## Spectrin beta chain, erythrocytic (Sptb) in Mus musculus

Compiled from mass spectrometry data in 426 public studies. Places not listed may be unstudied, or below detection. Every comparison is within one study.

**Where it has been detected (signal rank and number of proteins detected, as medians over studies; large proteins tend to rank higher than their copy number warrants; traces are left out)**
  reticulocytes [rank 3 of 2000 (1 study)]
  lens fiber cells [rank 26 of 2300 (1 study)]
  diaphragm [rank 74 of 6100 (1 study)]
  dentate gyrus granule cell layer [rank 65 of 3700 (1 study)]
  hippocampal CA pyramidal cell layer [rank 98 of 3800 (1 study)]
  blood myeloid cells [rank 190 of 6000 (1 study)]
  thalamus [rank 260 of 8800 (1 study)]
  flexor digitorum brevis muscle [rank 120 of 1700 (1 study)]
  lens [rank 170 of 3100 (2 studies, 73 to 260)]
  muscle [rank 180 of 3500 (3 studies, 130 to 260)]
  synovial fluid cells [rank 190 of 3100 (1 study)]
  spleen [rank 350 of 7000 (10 studies, middle half 210 to 660)]
  femur [rank 340 of 6200 (1 study)]
  preosteoclasts [rank 330 of 5600 (1 study)]
  pelvis [rank 400 of 6100 (1 study)]
  forearm bone [rank 460 of 6400 (1 study)]
  skeletal muscle fibers [rank 210 of 1000 (2 studies)]
  sperm [rank 470 of 4600 (2 studies, 270 to 670)]
  bone marrow [rank 360 of 2600 (5 studies, 140 to 800)]
  muscle-tendon junction [rank 430 of 3400 (1 study)]
  tendon [rank 430 of 3000 (2 studies, 420 to 450)]
  prefrontal cortex [rank 600 of 5600 (4 studies, 150 to 910)]
  quadriceps muscle [rank 450 of 3100 (3 studies, 160 to 1400)]
  calvaria [rank 580 of 4600 (1 study)]
  extensor digitorum longus muscle [rank 520 of 3400 (2 studies, 180 to 860)]
  lung [rank 680 of 5700 (18 studies, middle half 300 to 1100)]
  triceps brachii muscle [rank 430 of 2000 (1 study)]
  cerebral microvessels [rank 460 of 2300 (1 study)]
  visceral adipose tissue [rank 900 of 8700 (1 study)]
  soleus muscle [rank 630 of 4200 (7 studies, 200 to 1600)]
  heart infarct border zone [rank 520 of 2900 (1 study)]
  striatum [rank 720 of 5100 (9 studies, middle half 380 to 1200)]
  heart [rank 610 of 3400 (31 studies, middle half 350 to 810)]
  cardiomyocytes [rank 810 of 5800 (2 studies, 260 to 1400)]
  heart left ventricle [rank 540 of 2500 (6 studies, 65 to 990)]
  mammary xenograft tumor (Homo sapiens with Mus musculus) [rank 980 of 8100 (1 study)]
  cerebral cortex [rank 750 of 4500 (13 studies, middle half 330 to 1100)]
  right atrium [rank 840 of 5500 (2 studies, 150 to 1500)]
  left ventricle [rank 790 of 4700 (6 studies, 300 to 1600)]
  medial prefrontal cortex [rank 590 of 2400 (1 study)]
  left atrium [rank 880 of 5300 (2 studies, 190 to 1600)]
  hippocampus [rank 800 of 4300 (42 studies, middle half 400 to 1400)]
  MH22a cells [rank 980 of 6300 (1 study)]
  brain [rank 870 of 5000 (38 studies, middle half 360 to 1500)]
  gastrocnemius muscle [rank 690 of 3100 (6 studies, 480 to 960)]
  cerebellum [rank 840 of 4500 (10 studies, middle half 590 to 1100)]
  neural retina [rank 1000 of 6200 (2 studies, 450 to 1600)]
  skeletal muscle [rank 760 of 3500 (14 studies, middle half 290 to 1000)]
  cortex [rank 850 of 4200 (3 studies, 470 to 4100)]
  right ventricle [rank 930 of 4800 (4 studies, 280 to 2000)]
  cortical neurons [rank 1100 of 6900 (3 studies, 520 to 4600)]
  forebrain [rank 930 of 4700 (2 studies, 810 to 1000)]
  sciatic nerve [rank 910 of 4500 (3 studies, 760 to 1100)]
  dentate gyrus [rank 840 of 3800 (2 studies, 770 to 910)]
  cortical GFP-negative cells [rank 860 of 3900 (2 studies, 110 to 1600)]
  aorta [rank 820 of 3600 (5 studies, 370 to 1100)]
  Purkinje cells [rank 790 of 2600 (1 study)]
  epididymal white adipose tissue [rank 1100 of 4800 (3 studies, 890 to 1100)]
  brown adipose tissue [rank 940 of 3300 (9 studies, middle half 690 to 1300)]
  kidney [rank 1200 of 5200 (18 studies, middle half 940 to 2600)]
  tibialis anterior muscle [rank 740 of 2000 (3 studies, 490 to 810)]
  brainstem [rank 980 of 3300 (1 study)]
  olfactory bulb [rank 1100 of 3600 (3 studies, 740 to 1700)]
  retina [rank 1100 of 3800 (14 studies, middle half 690 to 1800)]
  ventral tegmental area [rank 1000 of 3200 (1 study)]
  abscess interface (Mus musculus with Staphylococcus aureus) [rank 850 of 2200 (1 study)]
  peritoneal mast cells [rank 1200 of 4700 (1 study)]
  hypothalamus [rank 1400 of 6000 (5 studies, 800 to 2200)]
  neuroblastoma tumor [rank 1700 of 8200 (2 studies, 780 to 2600)]
  frontal cortex [rank 1400 of 5400 (2 studies, 1100 to 1800)]
  Th2 cells [rank 1700 of 7100 (1 study)]
  colon [rank 1900 of 8800 (3 studies, 150 to 2700)]
  circle of Willis [rank 1300 of 4000 (1 study)]
  caudate putamen [rank 810 of 1500 (1 study)]
  thoracic aorta [rank 1400 of 4400 (2 studies, 240 to 2600)]
  corpus callosum [rank 1500 of 5100 (2 studies, 470 to 2600)]
  kidney cortex [rank 900 of 1800 (1 study)]
  spinal cord [rank 1200 of 3400 (4 studies, 1000 to 1500)]
  liver [rank 1600 of 5300 (55 studies, middle half 840 to 2500)]
  embryo head [rank 1900 of 7400 (1 study)]
  gonadal adipose tissue [rank 1800 of 6400 (1 study)]
  lineage-negative bone marrow cells [rank 1400 of 4000 (1 study)]
  colon (Mus musculus with Citrobacter rodentium) [rank 1500 of 4700 (1 study)]
  nucleus accumbens [rank 960 of 1900 (3 studies, 610 to 1000)]
  blood plasma [rank 780 of 1200 (4 studies, 520 to 1400)]
  subcutaneous adipose tissue [rank 1800 of 6200 (2 studies, 1100 to 2500)]
  midbrain [rank 1700 of 5100 (1 study)]
  ventral mesencephalon [rank 900 of 1500 (1 study)]
  T cells [rank 2000 of 7400 (1 study)]
  adipose tissue [rank 2000 of 6500 (1 study)]
  glomeruli [rank 2400 of 9700 (1 study)]
  thymus [rank 2200 of 7900 (2 studies, 1800 to 2500)]
  submandibular gland [rank 1600 of 3900 (1 study)]
  forebrain excitatory neurons [rank 1700 of 4700 (1 study)]
  peritoneal exudate cells [rank 1800 of 4700 (1 study)]
  colon epithelial cells [rank 2400 of 7300 (2 studies, 2100 to 2800)]
  rectus femoris muscle [rank 1500 of 2700 (1 study)]
  subcutaneous white adipose tissue [rank 2300 of 5900 (2 studies, 1800 to 2800)]
  sublingual gland [rank 1900 of 3900 (1 study)]
  cardiac outflow tract [rank 2500 of 6200 (1 study)]
  naive CD4+ T cells [rank 2100 of 4500 (1 study)]
  mixed forebrain culture [rank 1800 of 3300 (1 study)]
  primary neurons [rank 3100 of 9200 (1 study)]
  back skin [rank 2000 of 3600 (1 study)]
  aortic root [rank 1700 of 2400 (1 study)]
  cultured hippocampal neurons [rank 2400 of 4400 (1 study)]
  ovary [rank 3000 of 6900 (2 studies, 2800 to 3100)]
  forepaw [rank 2200 of 3500 (1 study)]
  MIN6 cells [rank 3400 of 8300 (1 study)]
  posterior presomitic mesoderm [rank 3300 of 7400 (1 study)]
  lung tumor [rank 2700 of 5000 (2 studies, 2400 to 3000)]
  ileum [rank 3000 of 6100 (1 study)]
  testis [rank 3300 of 7200 (3 studies, 2900 to 4700)]
  pancreas [rank 3400 of 7400 (2 studies, 2700 to 4200)]
  hippocampal graft (Homo sapiens with Mus musculus) [rank 3600 of 7600 (1 study)]
  anterior presomitic mesoderm [rank 3500 of 7500 (1 study)]
  microglia [rank 3600 of 7400 (3 studies, 2200 to 4900)]
  hippocampal neurons [rank 3900 of 8000 (1 study)]
  brain endothelial cells [rank 3100 of 4900 (4 studies, 750 to 3600)]
  lung neutrophils [rank 2900 of 4200 (1 study)]
  somites [rank 4000 of 7500 (1 study)]
  small intestine [rank 3600 of 6000 (2 studies, 3400 to 3800)]
  kidney tubules [rank 3600 of 5600 (1 study)]
  blood progenitor cells [rank 4400 of 8300 (1 study)]
  proximal colon [rank 3800 of 5900 (1 study)]
  stomach [rank 4300 of 7700 (2 studies, 4200 to 4500)]
  distal colon [rank 3900 of 6000 (1 study)]
  gonadal white adipocytes [rank 4500 of 7600 (1 study)]
  splenic red pulp macrophages [rank 4200 of 6400 (1 study)]
  bone marrow inflammatory monocytes [rank 4400 of 6700 (1 study)]
  large intestine [rank 5100 of 7300 (1 study)]

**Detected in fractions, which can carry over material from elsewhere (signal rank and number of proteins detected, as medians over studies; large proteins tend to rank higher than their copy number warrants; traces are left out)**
  spleen, integral membranes [rank 5 of 2200 (1 study)]
  lung, integral membranes [rank 9 of 2200 (1 study)]
  heart, integral membranes [rank 25 of 1100 (1 study)]
  lens, cytoskeleton [rank 27 of 200 (1 study)]
  lens, membranes [rank 36 of 330 (1 study)]
  spinal cord, insoluble fraction [rank 140 of 3800 (1 study)]
  lung, soluble fraction [rank 110 of 1900 (1 study)]
  gastrocnemius muscle, soluble fraction [rank 200 of 4300 (1 study)]
  lung, insoluble fraction [rank 140 of 2000 (1 study)]
  blood plasma, extracellular vesicles [rank 120 of 1100 (2 studies, 76 to 160)]
  cerebral cortex, synaptoneurosomes [rank 300 of 5500 (2 studies, 87 to 510)]
  striatum, synaptosomes [rank 360 of 7800 (1 study)]
  skeletal muscle, integral membranes [rank 150 of 1100 (1 study)]
  hippocampus, FACS-sorted mossy fiber synaptosomes [rank 220 of 2400 (1 study)]
  cerebral cortex, synaptic fraction [rank 190 of 1700 (1 study)]
  brown adipose tissue, mitochondria [rank 200 of 1300 (4 studies, 89 to 290)]
  liver, membranes [rank 330 of 3500 (1 study)]
  brain, synaptoneurosomes [rank 370 of 4300 (1 study)]
  heart, membranes [rank 370 of 3800 (2 studies, 110 to 630)]
  lung, nuclear extract [rank 530 of 7400 (1 study)]
  cerebellum, synaptic membranes [rank 360 of 3000 (1 study)]
  cerebral cortex, synaptic membranes [rank 240 of 1100 (1 study)]
  tail tendon, high salt/SDS extract [rank 260 of 1100 (1 study)]
  heart left ventricle, soluble fraction [rank 490 of 3800 (1 study)]
  brain, membranes [rank 500 of 4000 (2 studies, 66 to 940)]
  brain, synaptic vesicles [rank 480 of 3100 (1 study)]
  brain and spinal cord, myelin [rank 580 of 4400 (1 study)]
  hippocampus, synaptic membranes [rank 490 of 2900 (1 study)]
  skeletal muscle, insoluble fraction [rank 400 of 1800 (1 study)]
  hippocampus, synaptosomes [rank 670 of 4800 (5 studies, 230 to 1500)]
  brain, synaptosomes [rank 430 of 1800 (1 study)]
  heart, mitochondria [rank 600 of 3000 (1 study)]
  striatum, synaptic membranes [rank 660 of 3000 (1 study)]
  brain, nucleus [rank 690 of 3100 (1 study)]
  frontal cortex, synaptosomes [rank 690 of 2800 (1 study)]
  prefrontal cortex, synaptic membranes [rank 730 of 3100 (1 study)]
  striatum synaptosomes, synaptosomes [rank 720 of 2500 (1 study)]
  cerebral cortex, synaptosomes [rank 1100 of 6400 (2 studies, 370 to 1900)]
  heart, decellularized extracellular matrix [rank 750 of 2600 (1 study)]
  brain, extracellular vesicles [rank 900 of 3700 (1 study)]
  inferior colliculus, synaptosome-enriched P2 fraction [rank 1300 of 4700 (1 study)]
  liver, cytoplasm [rank 1700 of 6600 (1 study)]
  kidney, nuclear extract [rank 1800 of 7200 (1 study)]
  gonadal white adipocytes, culture medium [rank 1800 of 6900 (1 study)]
  hippocampus, cytosol [rank 2000 of 7800 (1 study)]

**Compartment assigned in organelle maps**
  mitochondrion (UniProt gives cytoplasm and cytoskeleton) [cortical neurons]

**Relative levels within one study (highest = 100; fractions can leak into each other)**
  right atrium 100, left atrium 86, left ventricle 28, right ventricle 28
  brain 100, liver 50, kidney 46
  cerebellum 100, hippocampus 53, cerebral cortex 37
  bone marrow 100, spleen 99, lung 78, heart 48, down to large intestine 5
  fractions of neural stem cells: nucleus 100, whole 46, cytosol 9
  cerebellum 100, hippocampus 45, olfactory bulb 36, frontal cortex 36, down to septum 24

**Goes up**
  blood plasma of aged female C57BL/6J mice | HFpEF model (high-fat diet plus angiotensin II, vehicle) vs sham control on chow | quantified only in HFpEF vehicle (n=6)
  brain of C57BL/6J mice | 4 weeks vs 1 week of age | 5.2× (n=9)
  mouse embryonic stem cells (E14TG2a) differentiated towards epiblast-like cells | 48 h of epiblast-like cell induction vs untreated | 3.1× (n=4)
  inguinal white adipose tissue of adult male C57BL/6J mice | high-fat diet-induced obesity vs chow-fed control | 1.6× (n=5)
  whole lenses of postnatal day 30 C57BL/6J mice vs whole lenses of postnatal day 1 C57BL/6J mice | postnatal day 30 vs postnatal day 1, wild type | 1.5× (n=3)
  soleus muscle of adult male C57BL/6J mice | hypergravity (3 g) vs normal gravity (1 g) | 1.6× (n=5)

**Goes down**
  aorta of Ldlr-deficient mice | high-fat diet vs regular chow diet, 6 months | 2× (n=4)
  myelin purified from brains of mice | Fa2h knockout vs wild type, at 13 months of age | 1.4× (n=3)
  medium conditioned for 24 h by gonadal white adipose tissue adipocytes from high-fat-diet-fed mice | medium from Atg7 knockout adipocytes vs medium from wild type adipocytes, both on high-fat diet | 2.9× (n=4)
  hearts of 26-day-old Bud23 fl/fl mice | Bud23 knockout (Mck-Cre) vs Cre-negative littermate control | 1.6× (n=3)
  heart tissue of mice | heterozygous Chchd10 mutant knock-in vs wild type | 1.5× (n=4)
  heart of young mice | cardiac-specific Cox10 knockout vs wild type | 1.4× (n=5)
  intestinal epithelial cells isolated from the colon of mice | wild-type Citrobacter rodentium infection vs uninfected | 1.7× (n=2)
  livers of adult female mice after 24 h fasting | hepatocyte Tsc1 knockout vs wild type | 1.8× (n=4)
  livers of adult female mice after 24 h fasting | hepatocyte Tsc1 knockout with RagA GTP vs wild type | 3.1× (n=4)
  lung tissue of mice | bleomycin-induced fibrosis at day 28 vs healthy day 0 | 1.9× (n=4)

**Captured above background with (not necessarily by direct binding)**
  Cplx4 peptide affinity purifications from detergent extracts of adult mouse retina | wild-type Cplx4 peptide pull-down vs SNARE-binding-deficient mutant Cplx4 peptide pull-down | 2.2× (n=6, technical repeats)
  pull-downs with biotinylated peptides from sciatic nerve axoplasm of mice | R3 peptide pull-down vs A3 control peptide pull-down | quantified only in R3 peptide (n=3)
  pull-downs with biotinylated peptides from sciatic nerve axoplasm of mice | R4 peptide pull-down vs N4 control peptide pull-down | quantified only in R4 peptide (n=3)
  immunoprecipitates from RIPA1-buffer extracts of sarcolemma-enriched membranes of mouse gastrocnemius muscle | anti-gamma-sarcoglycan IP vs non-specific IgG IP, in Sgcg-null muscle | 120× (n=3)
  streptavidin pull-downs from sternocleidomastoid muscle of biotin-injected mice | neurofascin-155-TurboID proximity labelling vs no-TurboID control | 360× (n=2)

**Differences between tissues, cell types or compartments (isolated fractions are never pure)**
  Mus musculus | abscess interface vs cortex, 10 days post infection | quantified only in Cortex 10 dpi (n=2)
  Mus musculus | isolated brain endothelial cells vs full brain tissue | 3.8× lower (n=4)
  Mus musculus | cerebellum vs frontal cortex | 2.7× higher (n=8)
  Mus musculus | kidney vs brain | 2.2× lower (n=2)
  Mus musculus nuclear extract | kidney vs liver, ZT4 | 2.3× higher (n=3)
  Mus musculus nuclear extract | kidney vs liver, ZT7 | 1.8× higher (n=3)
  Mus musculus | abscess vs cortex, 10 days post infection | quantified only in Cortex 10 dpi (n=2)
  heart tissue of mice | left atrium vs left ventricle | 2.7× higher (n=3)
  Mus musculus | liver vs brain | 2× lower (n=2)
  Mus musculus | liver vs brain | 1.5× lower (n=2)
  Mus musculus nuclear extract | lung vs liver, ZT7 | 6.6× higher (n=3)
  Mus musculus nuclear extract | lung vs liver, ZT10 | 7.9× higher (n=3)
  mouse neural stem cells | nucleus vs whole cell input | 2.2× higher (n=4)
  mouse neural stem cells | nucleus vs cytosol | 8.5× higher (n=4)
  heart tissue of mice | right atrium vs right ventricle | 3.2× higher (n=3)
  myosin-heavy-chain-immunolabeled, laser-microdissected skeletal muscle fibers from soleus and tibialis anterior of wild-type mice | type IIb vs type I fibers | 2.3× lower (n=15)
  myosin-heavy-chain-immunolabeled, laser-microdissected skeletal muscle fibers from soleus and tibialis anterior of wild-type mice | type IIx vs type I fibers | 2.1× lower (n=13)